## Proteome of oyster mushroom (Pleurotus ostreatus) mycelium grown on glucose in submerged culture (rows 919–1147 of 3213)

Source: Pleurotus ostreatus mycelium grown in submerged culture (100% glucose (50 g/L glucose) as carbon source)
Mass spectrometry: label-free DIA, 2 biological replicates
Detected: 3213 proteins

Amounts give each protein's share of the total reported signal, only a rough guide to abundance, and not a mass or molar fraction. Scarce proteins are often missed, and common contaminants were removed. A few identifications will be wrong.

Coatomer subunit epsilon (PLEOSDRAFT_1043309) [A0A067NF61]: 0.013%; Uncharacterized protein (PLEOSDRAFT_1061244) [A0A067NZV0]: 0.013%; ARM repeat-containing protein (PLEOSDRAFT_1056790) [A0A067NXL9]: 0.013%; Bestrophin, RFP-TM, chloride channel-domain-containing protein (PLEOSDRAFT_1094950) [A0A067N2Y3]: 0.013%; UDP-glucuronate decarboxylase (PLEOSDRAFT_1112199) [A0A067NQJ2]: 0.012%; Ribonucleoside-diphosphate reductase (PLEOSDRAFT_1056476) [A0A067NJD6]: 0.012%; RanBD1 domain-containing protein (PLEOSDRAFT_1065864) [A0A067NSA6]: 0.012%; COesterase domain-containing protein (PLEOSDRAFT_1088034) [A0A067P179]: 0.012%; Cytochrome b5 heme-binding domain-containing protein (PLEOSDRAFT_1092905) [A0A067P099]: 0.012%; Lactoylglutathione lyase (PLEOSDRAFT_1112538) [A0A067NUY3]: 0.012%; Mitogen-activated protein kinase (PLEOSDRAFT_1088119) [A0A067NUW1]: 0.012%; RRM domain-containing protein (PLEOSDRAFT_1097770) [A0A067N9P3]: 0.012%; MGS-like domain-containing protein (PLEOSDRAFT_159040) [A0A067NG73]: 0.012%; Protein kinase domain-containing protein (PLEOSDRAFT_172231) [A0A067P216]: 0.012%; M20_dimer domain-containing protein (PLEOSDRAFT_31133) [A0A067NIH1]: 0.012%; NmrA domain-containing protein (PLEOSDRAFT_174947) [A0A067N3K5]: 0.012%; Vacuolar protein-sorting-associated protein 46 (PLEOSDRAFT_1096632) [A0A067P0T5]: 0.012%; CS domain-containing protein (PLEOSDRAFT_1036712) [A0A067NSH9]: 0.012%.
UBX domain-containing protein (PLEOSDRAFT_53248) [A0A067NEQ2]: 0.012%; 3Beta_HSD domain-containing protein (PLEOSDRAFT_1066861) [A0A067NFW2]: 0.012%; FRG1-like family-domain-containing protein (PLEOSDRAFT_1099429) [A0A067NZZ0]: 0.012%; Splicing factor U2AF 23 kDa subunit (PLEOSDRAFT_1056612) [A0A067NJM2]: 0.012%; Iso_dh domain-containing protein (PLEOSDRAFT_1038313) [A0A067NLX0]: 0.012%; Importin N-terminal domain-containing protein (PLEOSDRAFT_1092354) [A0A067NSL4]: 0.012%; 3Beta_HSD domain-containing protein (PLEOSDRAFT_1059203) [A0A067N861]: 0.012%; 54S ribosomal protein L40, mitochondrial (PLEOSDRAFT_1038902) [A0A067NNA6]: 0.012%; Mitochondrial carrier (PLEOSDRAFT_1108207) [A0A067NHX6]: 0.012%; NADH-ubiquinone oxidoreductase B15 subunit (PLEOSDRAFT_152737) [A0A067PCJ0]: 0.012%; RraA-like protein (PLEOSDRAFT_1076831) [A0A067NIB3]: 0.012%; RRM domain-containing protein (PLEOSDRAFT_186042) [A0A067NP04]: 0.012%; Adenylyl-sulfate kinase (PLEOSDRAFT_1065190) [A0A067NJ57]: 0.012%; Ca2+-binding EF-hand superfamily protein (PLEOSDRAFT_1075551) [A0A067NWX7]: 0.012%; Developmentally regulated GTP binding protein 1 (PLEOSDRAFT_1112166) [A0A067NQC9]: 0.012%; Epimerase domain-containing protein (PLEOSDRAFT_1062286) [A0A067NPI1]: 0.012%; Calcium channel YVC1 (PLEOSDRAFT_1103521) [A0A067NN47]: 0.012%; 5-oxoprolinase (PLEOSDRAFT_1033289) [A0A067P2U7]: 0.012%.
6,7-dimethyl-8-ribityllumazine synthase (PLEOSDRAFT_1060713) [A0A067NYN3]: 0.012%; G10 protein (PLEOSDRAFT_1055599) [A0A067NND7]: 0.012%; H/ACA ribonucleoprotein complex subunit (PLEOSDRAFT_1078632) [A0A067NC59]: 0.012%; Related to BFR1-Nuclear segregation protein (PLEOSDRAFT_1063672) [A0A067NXR7]: 0.012%; FCP1 homology domain-containing protein (PLEOSDRAFT_1042370) [A0A067NUQ0]: 0.012%; Phospho-2-dehydro-3-deoxyheptonate aldolase (PLEOSDRAFT_1062486) [A0A067NQW7]: 0.012%; MHD domain-containing protein (PLEOSDRAFT_1051618) [A0A067P8C1]: 0.012%; RRM domain-containing protein (PLEOSDRAFT_173268) [A0A067P596]: 0.012%; Ribosomal protein S9/S16 (PLEOSDRAFT_1065027) [A0A067NIK0]: 0.012%; Autophagy-related protein 27 (PLEOSDRAFT_1111859) [A0A067NUH7]: 0.012%; COesterase domain-containing protein (PLEOSDRAFT_33340) [A0A067NLJ6]: 0.012%; Pyr_redox_2 domain-containing protein (PLEOSDRAFT_1037806) [A0A067P3U7]: 0.012%; TPR_REGION domain-containing protein (PLEOSDRAFT_1043035) [A0A067NJ84]: 0.012%; Importin N-terminal domain-containing protein (PLEOSDRAFT_1091551) [A0A067NZT9]: 0.012%; CDC73_C domain-containing protein (PLEOSDRAFT_1091748) [A0A067P1Q9]: 0.012%; DUF2470 domain-containing protein (PLEOSDRAFT_1060238) [A0A067N4Y2]: 0.012%; Eukaryotic translation initiation factor 3 subunit L (PLEOSDRAFT_1059518) [A0A067N8R7]: 0.012%; Imidazole acetol-phosphate transaminase (PLEOSDRAFT_1109530) [A0A067NE94]: 0.012%.
CN hydrolase domain-containing protein (PLEOSDRAFT_1073871) [A0A067P352]: 0.012%; Folylpolyglutamate synthase (PLEOSDRAFT_1096156) [A0A067P3N6]: 0.012%; Fumarate reductase (PLEOSDRAFT_1065936) [A0A067NEZ3]: 0.012%; Actin-related protein 2/3 complex subunit (PLEOSDRAFT_1061014) [A0A067P2A4]: 0.012%; Phosphoserine transaminase (PLEOSDRAFT_1110444) [A0A067NZ33]: 0.012%; ERG4/ERG24 ergosterol biosynthesis protein (PLEOSDRAFT_1058468) [A0A067NBY4]: 0.012%; Glutamate--tRNA ligase (PLEOSDRAFT_37432) [A0A067PBX9]: 0.012%; Mob1/phocein (PLEOSDRAFT_1075795) [A0A067NLZ7]: 0.012%; Ubiquitinyl hydrolase 1 (PLEOSDRAFT_52726) [A0A067NID6]: 0.012%; TPR_REGION domain-containing protein (PLEOSDRAFT_1094987) [A0A067NEC0]: 0.011%; Protein DOM34 homolog (PLEOSDRAFT_1038699) [A0A067NN84]: 0.011%; Dirigent protein (PLEOSDRAFT_1089409) [A0A067NKT0]: 0.011%; Probable electron transfer flavoprotein subunit beta (PLEOSDRAFT_161908) [A0A067NJ28]: 0.011%; Precorrin-2 dehydrogenase (PLEOSDRAFT_1033244) [A0A067PC62]: 0.011%; Phosphatase activator (PLEOSDRAFT_1088767) [A0A067P6C2]: 0.011%; U6 snRNA-associated Sm-like protein LSm5 (LSM5) [A0A067P3B8]: 0.011%; TauD domain-containing protein (PLEOSDRAFT_1096284) [A0A067P6E2]: 0.011%; GST C-terminal domain-containing protein (PLEOSDRAFT_48940) [A0A067NVP5]: 0.011%.
Arp2/3 complex 34 kDa subunit (PLEOSDRAFT_1093789) [A0A067NRP5]: 0.011%; Sterol carrier protein 2 (PLEOSDRAFT_1088347) [A0A067NTN9]: 0.011%; HABP4_PAI-RBP1 domain-containing protein (PLEOSDRAFT_1111477) [A0A067NS12]: 0.011%; DUF1692-domain-containing protein (PLEOSDRAFT_1067647) [A0A067NMV2]: 0.011%; Glycoside hydrolase family 5 protein (PLEOSDRAFT_1050544) [A0A067N236]: 0.011%; GMC_OxRdtase_N domain-containing protein (PLEOSDRAFT_154703) [A0A067NPY5]: 0.011%; Mitochondrial carrier (PLEOSDRAFT_1090865) [A0A067NH82]: 0.011%; Glyco_hydro_63 domain-containing protein (PLEOSDRAFT_1056050) [A0A067NKG1]: 0.011%; N-acetyltransferase B complex non catalytic subunit (PLEOSDRAFT_1091524) [A0A067NZM2]: 0.011%; FAS1 domain-containing protein (PLEOSDRAFT_1092386) [A0A067NSA4]: 0.011%; DUF3844 domain-containing protein (PLEOSDRAFT_1064702) [A0A067NHR9]: 0.011%; Fructose-bisphosphatase (PLEOSDRAFT_1110500) [A0A067PBP3]: 0.011%; Pyr_redox_2 domain-containing protein (PLEOSDRAFT_1050631) [A0A067NFL1]: 0.011%; Histone H2A (PLEOSDRAFT_1048577) [A0A067NA04]: 0.011%; Succinate dehydrogenase [ubiquinone] flavoprotein subunit, mitochondrial (PLEOSDRAFT_1073227) [A0A067PA05]: 0.011%; CIA30 domain-containing protein (PLEOSDRAFT_32853) [A0A067NLQ1]: 0.011%; Casein kinase II subunit beta (PLEOSDRAFT_1064190) [A0A067NNC2]: 0.011%; Peptide-methionine (S)-S-oxide reductase (PLEOSDRAFT_46396) [A0A067N9R6]: 0.011%.
NUXM, NADH-ubiquinone oxidoreductase 21 kDa subunit (PLEOSDRAFT_1057496) [A0A067NSD3]: 0.011%; Methylenetetrahydrofolate reductase (PLEOSDRAFT_1077525) [A0A067NFL4]: 0.011%; Aldo_ket_red domain-containing protein (PLEOSDRAFT_152800) [A0A067P2T4]: 0.011%; Ras GEF (PLEOSDRAFT_1077955) [A0A067NC15]: 0.011%; Beta-lactamase domain-containing protein (PLEOSDRAFT_1047810) [A0A067NKL2]: 0.011%; V-type proton ATPase subunit (PLEOSDRAFT_1113568) [A0A067NQ82]: 0.011%; UBC core domain-containing protein (PLEOSDRAFT_1068145) [A0A067NH25]: 0.011%; Polysaccharide lyase family 14 protein (PLEOSDRAFT_1110825) [A0A067PC93]: 0.011%; Non-specific serine/threonine protein kinase (PLEOSDRAFT_1079844) [A0A067N3I4]: 0.011%; Abhydrolase_4 domain-containing protein (PLEOSDRAFT_1111900) [A0A067NL50]: 0.011%; Lipase_3 domain-containing protein (PLEOSDRAFT_1081927) [A0A067P244]: 0.011%; MIF4G like-domain-containing protein (PLEOSDRAFT_1063590) [A0A067NZ14]: 0.011%; NAD(P)-binding protein (PLEOSDRAFT_1033771) [A0A067P208]: 0.011%; Nuclear protein localization protein 4 (PLEOSDRAFT_1111327) [A0A067NQX1]: 0.011%; RNA_lig_T4_1 domain-containing protein (PLEOSDRAFT_162531) [A0A067NH53]: 0.011%; GFO_IDH_MocA domain-containing protein (PLEOSDRAFT_1111419) [A0A067NRR3]: 0.011%; J domain-containing protein (PLEOSDRAFT_1054807) [A0A067NZ36]: 0.011%; Het-C-domain-containing protein (PLEOSDRAFT_1111739) [A0A067NW74]: 0.011%.
Pentafunctional AROM polypeptide (PLEOSDRAFT_1079458) [A0A067NHQ7]: 0.011%; Glutamine synthetase (PLEOSDRAFT_1089099) [A0A067NQW2]: 0.011%; Aldo_ket_red domain-containing protein (PLEOSDRAFT_1068439) [A0A067N6F8]: 0.011%; Cytochrome c oxidase subunit 9, mitochondrial (COX7A) [A0A067NSM1]: 0.011%; Peptidase M20 domain-containing protein 2 (PLEOSDRAFT_60887) [A0A067NXR1]: 0.011%; Alpha/beta-hydrolase (PLEOSDRAFT_27773) [A0A067NKS1]: 0.011%; Myosin-2 (PLEOSDRAFT_48117) [A0A067P050]: 0.011%; GMP synthase [glutamine-hydrolyzing] (PLEOSDRAFT_1058322) [A0A067NKZ6]: 0.011%; Tryptophan--tRNA ligase (PLEOSDRAFT_1099891) [A0A067P0U5]: 0.011%; P-loop containing nucleoside triphosphate hydrolase protein (PLEOSDRAFT_1010465) [A0A067P664]: 0.011%; Dipeptidyl-peptidase V (PLEOSDRAFT_1087304) [A0A067NG95]: 0.011%; Lipid droplet-associated perilipin protein (PLEOSDRAFT_1061874) [A0A067NXP9]: 0.011%; SH3_12 domain-containing protein (PLEOSDRAFT_1113728) [A0A067N8T9]: 0.011%; Nop domain-containing protein (PLEOSDRAFT_1055122) [A0A067NMI9]: 0.011%; Short-chain dehydrogenase (PLEOSDRAFT_1054987) [A0A067NPW7]: 0.011%; Arginase (PLEOSDRAFT_1087775) [A0A067NZQ5]: 0.011%; COX5B subunit of cytochrome c oxidase (COX5B) [A0A067NA46]: 0.011%; GET3 [A0A067NQZ2]: 0.011%.
Glucosamine 6-phosphate N-acetyltransferase (PLEOSDRAFT_1068271) [A0A067NGP1]: 0.011%; AA_TRNA_LIGASE_II domain-containing protein (PLEOSDRAFT_1038820) [A0A067NQR7]: 0.011%; Translation machinery-associated protein 20 (PLEOSDRAFT_152763) [A0A067PAY4]: 0.011%; Actinin-like protein (PLEOSDRAFT_1106817) [A0A067NG44]: 0.011%; FAA_hydrolase domain-containing protein (PLEOSDRAFT_1032901) [A0A067PEA5]: 0.011%; Calcium-transporting ATPase (PLEOSDRAFT_1061214) [A0A067PCD5]: 0.011%; Eukaryotic type KH-domain (KH-domain type I) (PLEOSDRAFT_60755) [A0A067NZC4]: 0.011%; Eukaryotic translation initiation factor 2A (PLEOSDRAFT_1095628) [A0A067PCJ2]: 0.011%; Mac domain-containing protein (PLEOSDRAFT_1084325) [A0A067NF13]: 0.011%; Cytochrome b-c1 complex subunit 8 (QCR8) [A0A067NXS3]: 0.011%; Ras-domain-containing protein (PLEOSDRAFT_1062649) [A0A067P2K3]: 0.011%; COX4 subunit of cytochrome c oxidase (COX4) [A0A067P1G9]: 0.011%; Calpain catalytic domain-containing protein (PLEOSDRAFT_1097388) [A0A067NU04]: 0.011%; Vigilin 1 (PLEOSDRAFT_1093339) [A0A067NI72]: 0.011%; Cytoplasmic protein (PLEOSDRAFT_1073873) [A0A067PB89]: 0.011%; Isocitrate lyase (PLEOSDRAFT_1054346) [A0A067NT45]: 0.011%; Glycoside hydrolase family 16 protein (PLEOSDRAFT_1079606) [A0A067N669]: 0.011%; F-box domain-containing protein (PLEOSDRAFT_1088320) [A0A067P1K4]: 0.01%.
39kDa subunit of NDUFA9, NADH ubiquinone oxidoreductase (NDUFA9) [A0A067NDR8]: 0.01%; Importin N-terminal domain-containing protein (PLEOSDRAFT_1113527) [A0A067NF76]: 0.01%; PKS_ER domain-containing protein (PLEOSDRAFT_1063268) [A0A067NWN0]: 0.01%; C2 domain-containing protein (PLEOSDRAFT_1061756) [A0A067P1Z2]: 0.01%; Pyr_redox_2 domain-containing protein (PLEOSDRAFT_1059012) [A0A067NJ13]: 0.01%; Abhydrolase_3 domain-containing protein (PLEOSDRAFT_1104746) [A0A067NM29]: 0.01%; Extracellular serine-rich protein (PLEOSDRAFT_1090605) [A0A067N772]: 0.01%; Glycoside hydrolase family 92 protein (PLEOSDRAFT_1042025) [A0A067NMK4]: 0.01%; Pre-mRNA-splicing factor clf1 (PLEOSDRAFT_48867) [A0A067P7I5]: 0.01%; DUF4149 domain-containing protein (PLEOSDRAFT_1111332) [A0A067NQX5]: 0.01%; UBC core domain-containing protein (PLEOSDRAFT_1090606) [A0A067NA94]: 0.01%; Protein kinase domain-containing protein (PLEOSDRAFT_1022856) [A0A067P1W4]: 0.01%; Protein-tyrosine-phosphatase (PLEOSDRAFT_1090244) [A0A067NGW9]: 0.01%; Pkinase-domain-containing protein (PLEOSDRAFT_1059520) [A0A067N5R0]: 0.01%; Glutamate decarboxylase (PLEOSDRAFT_174888) [A0A067N5Q8]: 0.01%; Malate synthase (PLEOSDRAFT_1089338) [A0A067NHX4]: 0.01%; TPR_REGION domain-containing protein (PLEOSDRAFT_1073801) [A0A067P2W7]: 0.01%; P-loop containing nucleoside triphosphate hydrolase protein (PLEOSDRAFT_1097506) [A0A067NCK2]: 0.01%.
Oxidored_q6 domain-containing protein (PLEOSDRAFT_50814) [A0A067NJE7]: 0.01%; Poly [ADP-ribose] polymerase (PLEOSDRAFT_1101344) [A0A067NR26]: 0.01%; Protein HID1 (PLEOSDRAFT_1099572) [A0A067NZW6]: 0.01%; Glycoside hydrolase family 31 protein (PLEOSDRAFT_1061735) [A0A067PE74]: 0.01%; Peptidase A1 domain-containing protein (PLEOSDRAFT_1089322) [A0A067NTG4]: 0.01%; CBS-domain-containing protein (PLEOSDRAFT_1037599) [A0A067NS32]: 0.01%; Uncharacterized protein (PLEOSDRAFT_1109307) [A0A067N2U6]: 0.01%; 3-hydroxybutyryl-CoA dehydrogenase (PLEOSDRAFT_157751) [A0A067NN30]: 0.01%; GDP-mannose 4,6-dehydratase (PLEOSDRAFT_1073309) [A0A067P140]: 0.01%; SNF2-family ATP dependent chromatin remodeling factor snf21 (PLEOSDRAFT_1111249) [A0A067P3A5]: 0.01%; Tryptophan-rich sensory protein (PLEOSDRAFT_1089545) [A0A067NIW3]: 0.01%; Altered inheritance of mitochondria protein 6 (PLEOSDRAFT_1062696) [A0A067P4B4]: 0.01%; LsmAD domain-containing protein (PLEOSDRAFT_1090484) [A0A067ND37]: 0.01%; Cytoplasmic protein (PLEOSDRAFT_1084760) [A0A067NSP6]: 0.01%; HCP-like protein (PLEOSDRAFT_1112900) [A0A067NJG0]: 0.01%; Methyltransf_25 domain-containing protein (PLEOSDRAFT_1089362) [A0A067NKE5]: 0.01%; Phosphoenolpyruvate carboxykinase (PLEOSDRAFT_1089539) [A0A067NIV8]: 0.01%; SURF4-domain-containing protein (PLEOSDRAFT_1114565) [A0A067N3H4]: 0.01%.
Nudix hydrolase domain-containing protein (PLEOSDRAFT_1061584) [A0A067P0X9]: 0.01%; Phosphoribosylformylglycinamidine synthase (PLEOSDRAFT_51281) [A0A067NTC0]: 0.01%; MICOS complex subunit (PLEOSDRAFT_1079013) [A0A067NIR0]: 0.01%; Multifunctional tryptophan biosynthesis protein (PLEOSDRAFT_1056503) [A0A067NLU8]: 0.0099%; Cytochrome b5 heme-binding domain-containing protein (PLEOSDRAFT_1038031) [A0A067NL88]: 0.0099%; Creatinase/aminopeptidase (PLEOSDRAFT_1068796) [A0A067N676]: 0.0099%; Cysteine desulfurase (PLEOSDRAFT_1034127) [A0A067NZ96]: 0.0099%; Pre-mRNA-splicing factor PRP46 (PLEOSDRAFT_1069056) [A0A067NFI5]: 0.0099%; Class I hydrophobin 20 (Hydph20) [A0A067N7P3]: 0.0099%; Negative regulator of differentiation 1 (PLEOSDRAFT_1056797) [A0A067NJV7]: 0.0099%; NADH-cytochrome b5 reductase (PLEOSDRAFT_1070193) [A0A067P2H1]: 0.0098%; RNA-binding domain-containing protein (PLEOSDRAFT_1091824) [A0A067NUM7]: 0.0098%; Amidohydro_3 domain-containing protein (PLEOSDRAFT_1041848) [A0A067NUU6]: 0.0098%; PNPLA domain-containing protein (PLEOSDRAFT_163899) [A0A067P4Q8]: 0.0097%; Sorting nexin MVP1 (PLEOSDRAFT_1043789) [A0A067NI48]: 0.0097%; Mevalonate kinase (PLEOSDRAFT_1113824) [A0A067NLN7]: 0.0097%; Glutathione S-transferase (PLEOSDRAFT_1055238) [A0A067NMV9]: 0.0097%; Class I unconventional myosin (PLEOSDRAFT_1075315) [A0A067P401]: 0.0097%.
Chromatin-remodeling ATPase INO80 (PLEOSDRAFT_1092786) [A0A067NY09]: 0.0096%; t-SNARE coiled-coil homology domain-containing protein (PLEOSDRAFT_1110462) [A0A067P9Y9]: 0.0096%; Methylenetetrahydrofolate reductase (PLEOSDRAFT_1031798) [A0A067NYQ3]: 0.0096%; Actin-related protein 2/3 complex subunit 3 (PLEOSDRAFT_1103520) [A0A067NZC1]: 0.0096%; Glycosyltransferase family 15 protein (PLEOSDRAFT_1052167) [A0A067NZH9]: 0.0096%; Phosphomevalonate kinase (PLEOSDRAFT_1041023) [A0A067NJE3]: 0.0096%; Mitochondrial intermembrane space import and assembly protein 40 (PLEOSDRAFT_16785) [A0A067NJK5]: 0.0096%; Ribose-phosphate diphosphokinase (PLEOSDRAFT_1053626) [A0A067P3H0]: 0.0095%; Sec1-like protein (PLEOSDRAFT_1077568) [A0A067NFS7]: 0.0095%; NTP_transf_9 domain-containing protein (PLEOSDRAFT_1114477) [A0A067NDC6]: 0.0095%; Aldo_ket_red domain-containing protein (PLEOSDRAFT_1075590) [A0A067P582]: 0.0095%; Sm domain-containing protein (PLEOSDRAFT_1048760) [A0A067NKE1]: 0.0095%; Creatinase/aminopeptidase (PLEOSDRAFT_1064736) [A0A067NHC5]: 0.0095%; DUF1793-domain-containing protein (PLEOSDRAFT_157064) [A0A067NYZ1]: 0.0095%; Alpha-L-rhamnosidase (PLEOSDRAFT_1031862) [A0A067PAH6]: 0.0095%; Pyrimidine 5-nucleotidase (PLEOSDRAFT_50363) [A0A067P0J1]: 0.0094%; Ribose-phosphate diphosphokinase (PLEOSDRAFT_1088543) [A0A067NUZ0]: 0.0094%; NFACT-R_1 domain-containing protein (PLEOSDRAFT_1045054) [A0A067NET1]: 0.0094%.
Carbamoyl-phosphate synthase (PLEOSDRAFT_61627) [A0A067NJF6]: 0.0094%; V-type proton ATPase subunit G (PLEOSDRAFT_1057263) [A0A067NT36]: 0.0094%; Delta-aminolevulinic acid dehydratase (PLEOSDRAFT_1093313) [A0A067NI18]: 0.0094%; AMP-binding domain-containing protein (PLEOSDRAFT_37195) [A0A067P3M3]: 0.0094%; Glucosidase 2 subunit beta (PLEOSDRAFT_1055546) [A0A067NZG7]: 0.0094%; CN hydrolase domain-containing protein (PLEOSDRAFT_1062951) [A0A067NVG8]: 0.0093%; 6PF2K domain-containing protein (PLEOSDRAFT_22852) [A0A067P648]: 0.0093%; Eukaryotic translation initiation factor 3 subunit A (TIF32) [A0A067N3J6]: 0.0093%; Cysteine--tRNA ligase (PLEOSDRAFT_1076641) [A0A067NKB9]: 0.0093%; Acireductone dioxygenase (ADI1) [A0A067P6R4]: 0.0093%; 3-methylcrotonyl-CoA carboxylase (PLEOSDRAFT_1035721) [A0A067NWN4]: 0.0093%; PCI domain-containing protein (PLEOSDRAFT_1095326) [A0A067P1M5]: 0.0093%; Pyridoxal phosphate phosphatase PHOSPHO2 (PLEOSDRAFT_1112665) [A0A067NVQ7]: 0.0093%.